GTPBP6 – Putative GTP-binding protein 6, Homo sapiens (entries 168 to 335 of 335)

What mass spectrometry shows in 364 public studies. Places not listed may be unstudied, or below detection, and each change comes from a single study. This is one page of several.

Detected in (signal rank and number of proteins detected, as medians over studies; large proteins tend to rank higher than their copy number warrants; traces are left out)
HAP1 cells	#4300 of 7200 (5 studies, 3100 to 5600)
glioma stem cells	#4700 of 8500 (2 studies, 3400 to 6000)
A2780 cells	#4400 of 7600 (2 studies, 4000 to 4900)
hESC-derived organoids	#4300 of 7200 (1 study)
iPSC-derived astrocytes	#4200 of 6800 (3 studies, 3200 to 4300)
cerebral organoids	#4500 of 7800 (1 study)
osteoblasts	#4300 of 7100 (1 study)
stem cell-derived cerebral organoids	#3800 of 5600 (1 study)
SK-MEL-147 cells	#4600 of 8000 (1 study)
HT-1080 cells	#4700 of 8500 (2 studies, 4300 to 5200)
peripheral blood AML blasts	#3800 of 5500 (1 study)
Jurkat cells	#4800 of 8800 (2 studies, 4500 to 5200)
CD34+ hematopoietic stem/progenitor cells	#4300 of 7000 (1 study)
double-positive cells	#3900 of 5800 (1 study)
breast tumor	#4200 of 6700 (1 study)
LNCaP cells	#4200 of 6400 (4 studies, 1700 to 5000)
fibroblasts (Homo sapiens with human cytomegalovirus)	#4200 of 6600 (1 study)
synovial membrane	#4300 of 7000 (1 study)
Huh7 cells	#4600 of 7900 (6 studies, 3700 to 5300)
RS4;11 cells	#4000 of 5800 (1 study)
ME-1 cells	#4000 of 5800 (1 study)
BT-549 cells	#4400 of 7000 (1 study)
umbilical vein endothelial cells	#4200 of 6200 (2 studies, 4000 to 4300)
ovarian tumor	#4800 of 8100 (2 studies, 4500 to 5100)
LX-2 cells	#4500 of 7300 (2 studies, 4100 to 5000)
SW1990 cells	#4400 of 7000 (1 study)
KBM-7 cells	#4600 of 7500 (1 study)
HCCLM3 cells	#4100 of 5800 (1 study)
giant cell tumor of bone cells	#4500 of 7000 (1 study)
HFFF2 cells (Homo sapiens with Human betaherpesvirus 5)	#4400 of 6800 (1 study)
liver sinusoidal endothelial cells	#4400 of 6800 (1 study)
MOLT-4 cells	#4200 of 6100 (1 study)
lentoid bodies	#5000 of 8700 (1 study)
lung	#5400 of 9800 (2 studies, 3400 to 7300)
iPSC-derived neural cells	#5000 of 8300 (1 study)
OCI-Ly1 cells	#4900 of 7900 (1 study)
embryoid bodies	#4700 of 7200 (1 study)
MM.1S cells	#5000 of 8300 (1 study)
K562 cells	#4900 of 7800 (4 studies, 4500 to 5500)
pancreatic neuroendocrine neoplasm	#4600 of 7000 (1 study)
H441 cells	#4900 of 7700 (2 studies, 4600 to 5200)
SK-MEL-2 cells	#4500 of 6600 (1 study)
adrenal gland	#4700 of 6900 (2 studies, 4400 to 4900)
Ewing sarcoma cells	#4800 of 7300 (1 study)
prefrontal cortex	#5200 of 8500 (1 study)
iPSC-derived endothelial cells	#4600 of 6700 (1 study)
mesenchymal stem cells	#4700 of 6800 (1 study)
urothelial cells	#4900 of 7500 (1 study)
prostate cancer organoids	#4800 of 7100 (1 study)
Huh7 cells (Homo sapiens with MERS coronavirus)	#4800 of 6900 (1 study)
HMy2.C1R cells	#5000 of 7700 (1 study)
urothelial cells (Homo sapiens with BK polyomavirus)	#5000 of 7500 (1 study)
T-ALL cells	#5000 of 7500 (1 study)
lung adenocarcinoma cells	#4900 of 7100 (2 studies, 3900 to 5800)
glioblastoma cells	#5400 of 8700 (2 studies, 4200 to 6600)
T-REx-293 cells	#5500 of 8900 (1 study)
PANC-1 cells	#5300 of 8200 (2 studies, 5000 to 5600)
MD55A3 cells	#5100 of 7700 (1 study)
foreskin fibroblasts	#5000 of 7200 (1 study)
iPSC-derived astrocytes (Homo sapiens with JC polyomavirus)	#5100 of 7600 (1 study)
lung endothelial cells	#5600 of 8500 (1 study)
ARPE-19 cells	#5500 of 8300 (1 study)
endothelial colony forming cells	#5500 of 8300 (1 study)
PC-3 cells	#5500 of 8300 (2 studies, 4900 to 6100)
kidney endothelial cells	#5600 of 8500 (1 study)
blood outgrowth endothelial cells	#5600 of 8300 (1 study)
cardiac endothelial cells	#5700 of 8400 (1 study)
brain endothelial cells	#5700 of 8500 (1 study)
MDA-MB-468 cells	#6500 of 11000 (1 study)
liver endothelial cells	#5800 of 8400 (1 study)
lymphoma cell lines	#6100 of 9100 (1 study)
aortic endothelial cells	#5900 of 8600 (1 study)
iPSC-derived dopaminergic neurons	#6000 of 8800 (1 study)
COR-L24 cells	#5900 of 8500 (1 study)
colorectal tumor	#6400 of 10000 (1 study)
U2OS cells	#6200 of 9300 (2 studies, 5800 to 6700)
kidney tubular epithelial cells	#6400 of 9200 (1 study)

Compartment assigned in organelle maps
mitochondrion	U2OS cells, NCI-H1568 cells, NCI-H2009 cells, Flp-In 293 cells, liver, HEK293 cells, SGBS adipocytes, THP-1 cells, A549 cells

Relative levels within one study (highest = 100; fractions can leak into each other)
MCF7 cells 100, LCC2 cells 94, HCC1937 cells 90, SK-BR-3 cells 70, down to HCC70 cells 49
MDA-MB-157 cells 100, MCF7 cells 99, CAL-51 cells 80, HCC1419 cells 72, down to HCC1143 cells 47
HCC2157 cells 100, MDA-MB-453 cells 89, MDA-MB-231 cells 85, SUM185PE cells 78, down to HCC1599 cells 52
MN-60 cells 100, SEM cells 94, TANOUE cells 88, MHH-CALL-4 cells 83, down to REH cells 31
SU.86.86 cells 100, KYSE-270 cells 45, TT cells 42, COR-L24 cells 21
HEK293T cells 100, CAL-33 cells 83, SK-N-AS cells 70, Jurkat cells 50
HepG2 cells 100, HuH-6 cells 54, SNU-387 cells 47, HLF cells 34, down to SNU-182 cells 17
BLM cells 100, MCF7 cells 79, NCI-H2030 cells 65, SK-MEL-2 cells 60, down to LPS141 cells 15
MIA PaCa-2 cells 100, Panc 10.05 cells 28, HPAC cells 22, PANC-1 cells 18, down to SW1990 cells 13
HepG2 cells 100, Huh-6 cells 54, SNU-387 cells 46, HLF cells 34, down to PH5CH-LTm cells 4
fractions of HEK293T cells: whole 100, REEP5-positive ER membrane vesicles 42, microsomes 33
fractions of HEK293T cells: whole 100, SEC61b-positive ER membrane vesicles 52, microsomes 29

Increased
human 22Rv1 prostate cancer cells vs human RWPE-1 benign prostate epithelial cells | 22Rv1 prostate cancer cells vs benign RWPE-1 cells, both in MEM | 2.6x (n=3)
human acute myeloid leukaemia cells | TGS1 knockdown vs control shRNA | 1.6x (n=3)
adipocytes differentiated in culture from stromal vascular fraction cells of human subcutaneous adipose tissue | rosiglitazone vs solvent control | 2.8x (n=7)
laser-microdissected epithelial cells from human fallopian tube lesions and high-grade serous carcinoma | STIL vs FOXJ1-negative epithelium | 1.6x (n=8)
human HCT116 cells | indisulam (24 h) vs DMSO | 1.7x (n=6)
human HEK293 wild-type cells | hypoxia (1% O2, 1 week) vs normoxia (21% O2) | 1.7x (n=3)
human HL-60 acute myeloid leukemia cells | venetoclax-azacitidine resistant subline vs parental | 1.6x (n=4)
human HMC3 microglial cells | Torin2 (24 h) vs DMSO | 1.6x (n=3)
human iPSC-derived cells carrying doxycycline-inducible NGN2, cultured feeder-free | day 14 of neuronal induction vs undifferentiated iPSCs | 1.6x (n=3)
human KOLF2.1J iPSCs differentiated into neurons in culture | day 3 of neuronal differentiation vs undifferentiated iPSCs | 1.6x (n=5)
human KOLF2.1J iPSCs differentiated into neurons in culture | day 7 of neuronal differentiation vs undifferentiated iPSCs | 1.8x (n=5)
human NGN3-inducible iPSC-derived neurons (NGN3m line) differentiated in culture | day 3 vs day 0 of doxycycline-induced NGN3 differentiation | 1.5x (n=3)
human NGN3-inducible iPSC-derived neurons (NGN3m line) differentiated in culture | day 5 vs day 0 of doxycycline-induced NGN3 differentiation | 2.7x (n=3)
human NGN3-inducible iPSC-derived neurons (NGN3m line) differentiated in culture | day 5 vs day 3 of doxycycline-induced NGN3 differentiation | 1.7x (n=3)
human Ff-I01 iPSCs differentiated into hepatocyte-like cells in 2D culture | day 17 of differentiation vs day 0 iPSCs | 2.2x (n=2)
human Ff-I01 iPSCs differentiated into hepatocyte-like cells in 2D culture | day 21 of differentiation vs day 0 iPSCs | 1.9x (n=3)
immune cell-depleted cell pellets (tumor, hepatocyte and stromal cells) from liver tissue of patients with hepatocellular carcinoma | hepatocellular carcinoma tumor vs adjacent non-tumorous liver | 2.2x (n=29)
human LNCaP prostate cancer cells vs human RWPE-1 benign prostate epithelial cells | LNCaP prostate cancer cells vs benign RWPE-1 cells, both in MEM | 2x (n=3)
human MDA-MB-231 breast cancer cells | palbociclib (7 days) vs DMSO, in serum-containing medium | 1.3x (n=2)
human MDA-MB-231 breast cancer cells | palbociclib (7 days) vs DMSO, serum-free medium for the last 24 h | 1.3x (n=3)
human NB1 neuroblastoma cells | ALKAL2 with lorlatinib vs ALKAL2 alone, 24 h | 1.6x (n=2)
human OMM2.5 uveal melanoma cells expressing Cas9 with a doxycycline-inducible CDS2 sgRNA | doxycycline-induced CDS2 knockout vs DMSO vehicle | 1.3x (n=3)
human PANC-1 pancreatic cancer cells | PRLX-93936 (500 nM, 10 h) vs DMSO | 1.6x (n=3)
pancreatic cells differentiated in vitro from human embryonic stem cell line HUES8 | day 59 duct-like organoids vs day 13 pancreatic progenitors | 1.5x (n=3)
human SH-SY5Y neuroblastoma cells | differentiation for 10 days vs undifferentiated, wild type | 1.5x (n=3)
human SW620 colorectal adenocarcinoma cells vs human SW480 colorectal adenocarcinoma cells | SW620 vs SW480 cells | 1.3x (n=3)
PMA-differentiated human THP-1 macrophages | MVA infection (12 h) vs mock-infected (12 h) | 1.4x (n=2)
PMA-differentiated human THP-1 macrophages | MVA infection with cytosine arabinoside (12 h) vs mock-infected (12 h) | 1.4x (n=2)
human U251 glioblastoma cells under continuous temozolomide treatment | temozolomide for 6 days vs untreated | 1.6x (n=5)

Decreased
10-week cortical organoids differentiated from human induced pluripotent stem cells vs human induced pluripotent stem cells (UCLiOO017-A-1 line) | cortical organoids (BrainPhys medium) vs undifferentiated iPSCs | 1.9x (n=3)
cultured human cells | covalent PIN1 inhibitor CL41 vs DMSO | 1.3x (n=2)
human cultured cells | cysteine vs untreated | 1.6x (n=3)
human DU145 prostate cancer cells | GC7 vs untreated | quantified only in DU145 control (n=3)
embryoid bodies differentiated from human hi12 iPSCs vs human hi12 induced pluripotent stem cells | embryoid bodies vs iPSCs | 1.4x (n=3)
mitochondria isolated from human HEK293 cells | GTPBP8 knockout vs wild type | 4.8x (n=3)
human HEK293 cells | COX6B1 knockout vs wild type | 2.1x (n=3)
human HEK293 cells | ATP5F1B knockout vs wild type | 2.7x (n=3)
human HEK cells with inducible His-tagged SPG7 | doxycycline-induced wild-type SPG7 vs uninduced (DMSO) | 1.5x (n=5)
human HEK293T cells | chronic heat stress 39 °C for 4 days vs 37 °C, wild type | 1.8x (n=3)
human HEK293T cells | chronic heat stress 39 °C for 4 days vs 37 °C, Hsp90α knockout | 1.6x (n=3)
human HEK293T cells | chronic heat stress 39 °C for 1 day vs 37 °C, Hsp90β knockout | 1.5x (n=3)
human HEK293T cells | chronic heat stress 39 °C for 4 days vs 37 °C, Hsp90β knockout | 1.9x (n=3)
human HEK293T cells | DMAC1 knockout vs wild type | 2.2x (n=3)
human HEK293T cells | NDUFA8 knockout vs wild type | 1.6x (n=3)
human HEK293T cells | NDUFAF4 knockout vs wild type | 1.8x (n=3)
human HEK293T cells | NDUFB3 knockout vs wild type | 1.7x (n=3)
proliferative early-passage human IMR90 lung fibroblasts | DMAG-17 (3 days) vs untreated | 1.5x (n=3)
induced hepatocytes differentiated from human iPSCs in culture vs human induced pluripotent stem cells | induced hepatocytes vs iPSCs, both control | 1.7x (n=5)
H9 human embryonic stem cells differentiating into induced neurons by NGN2 induction | day 6 vs day 0 of neuronal differentiation | 1.3x (n=2)
H9 human embryonic stem cells differentiating into induced neurons by NGN2 induction | day 8 vs day 0 of neuronal differentiation | 2.5x (n=2)
H9 human embryonic stem cells differentiating into induced neurons by NGN2 induction | day 10 vs day 0 of neuronal differentiation | 2.6x (n=2)
H9 human embryonic stem cells differentiating into induced neurons by NGN2 induction | day 12 vs day 0 of neuronal differentiation | 2.7x (n=2)
human MDA-MB-231 triple-negative breast cancer cells | TR-57 (150 nM, 48 h) vs DMSO vehicle | 3.2x (n=11)
human PaTu-8902 pancreatic cancer cells | 5 uM brequinar (7 days) vs DMSO | 1.4x (n=3)
human ReNcell neural stem cells differentiated into neurons | day 8 vs day 0 of neuronal induction, 2D culture | 1.3x (n=2)
human RPE1 cells arrested in G1 with palbociclib | palbociclib alone (enlarged) vs palbociclib plus Torin1 for 6 days | 1.4x (n=3)
in vitro differentiated human SGBS adipocytes | 10 µM TBBPA vs DMSO (8 days) | 2x (n=4)
patient-derived SU-DIPGXIII diffuse midline glioma cells | FB23-2 (8 µM, 24 h) vs DMSO | quantified only in DMSO control (n=3)
human WaGa Merkel cell carcinoma cells | TA shRNA knockdown vs no knockdown, both with doxycycline for 9 days | quantified only in control (n=3)

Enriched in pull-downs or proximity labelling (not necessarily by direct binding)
anti-FLAG pull-downs from human CHLA-266 atypical teratoid rhabdoid tumor cells | 3xFLAG-AMBRA1 pull-down vs 3xFLAG alone, both with pevonedistat | quantified only in CHLA266 AMBRA1 inhibitor (n=5)
streptavidin pull-downs of BioID-labelled proteins from human Flp-In T-REx 293 cells | PIH1D1 BioID vs EGFP BioID, with FBS | quantified only in PIH1D1 FBS (n=3)
streptavidin pull-downs of BioID-labelled proteins from human Flp-In T-REx 293 cells | PIH1D1 BioID vs EGFP BioID, starvation | quantified only in PIH1D1 starved (n=3)
streptavidin pull-downs of BioID-labelled proteins from human Flp-In T-REx 293 cells | RPAP3 BioID vs EGFP BioID, with FBS | quantified only in RPAP3 FBS (n=3)
streptavidin pull-downs of BioID-labelled proteins from human Flp-In T-REx 293 cells | UXT BioID vs EGFP BioID, starvation | quantified only in UXT starved (n=3)
anti-Strep pull-downs from human HEK293 Flp-In T-REx cells inducibly expressing SH-tagged bait | SH-SZT2 pull-down (starved) vs SH-GFP pull-down | 28x (n=6)
anti-GFP pull-downs from human HEK293 cells transfected with GFP or GFP-Scribble | GFP-Scribble pull-down vs GFP alone | quantified only in GFP-Scribble (n=3)
Af1521 macrodomain pull-downs from human HEK293T cells expressing YFP-PARP14 vs empty control-bead pull-downs from human HEK293T cells expressing YFP-PARP14 | Af1521 beads vs empty beads, with wild-type PARP14 expressed | quantified only in WT Af1521 (n=5, technical repeats)
anti-His pull-downs from human HEK293T Flp-In T-REx cells after DSP cross-linking and digitonin lysis | AFG3L2-His pull-down vs cells without His-tagged bait | 2.5x (n=4)
anti-EVI1 immunoprecipitates from nuclear lysates of human MUTZ3 cells vs IgG control immunoprecipitates from nuclear lysates of human MUTZ3 cells | EVI1 IP vs IgG IP, in 4x PLASS control cells | quantified only in EVI1 IP PLASS (n=3)
anti-EVI1 immunoprecipitates from nuclear lysates of human MUTZ3 cells vs IgG control immunoprecipitates from nuclear lysates of human MUTZ3 cells | EVI1 IP vs IgG IP, in 4x PLDLS cells | quantified only in EVI1 IP PLDLS (n=3)

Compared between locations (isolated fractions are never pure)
Homo sapiens CD4+ T cells | nucleus vs cytosol, resting cells | 4.9x higher (n=3)
Homo sapiens | foreskin fibroblasts vs H9 embryonic stem cells | 1.5x lower (n=3)
Homo sapiens | foreskin fibroblasts vs HS980 embryonic stem cells | 1.5x lower (n=3)
human HEK293T cells expressing cleavable epitope-tagged REEP5 | microsomes vs cell lysate | 3.1x lower (n=3)
human HEK293T cells expressing cleavable epitope-tagged SEC61b | microsomes vs cell lysate | 3.2x lower (n=3)
Homo sapiens | HepG2 cells vs PH5CH hepatocytes | 4.6x higher (n=3)
human neural stem cells | nucleus vs cytosol | 1.6x higher (n=4)

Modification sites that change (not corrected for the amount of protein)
T429 phosphorylation (O43824): human MIA PaCa-2 cells | 10% serum (10 min) vs untreated | 12x higher (n=4)